Bos taurus Ig-like domain-containing protein (A0A3Q1MIN7)

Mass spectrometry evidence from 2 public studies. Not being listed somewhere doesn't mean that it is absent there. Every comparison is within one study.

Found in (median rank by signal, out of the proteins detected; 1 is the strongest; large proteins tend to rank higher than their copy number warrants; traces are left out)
* milk  #110 of 400 (1 study)
* cottage cheese (microbial community with Bos taurus)  #190 of 700 (1 study)
* blood plasma  #130 of 260 (1 study)
* yogurt (microbial community with Bos taurus)  #220 of 580 (1 study)
* Brie cheese (microbial community with Bos taurus)  #390 of 1400 (1 study)
* sour cream (microbial community with Bos taurus)  #250 of 400 (1 study)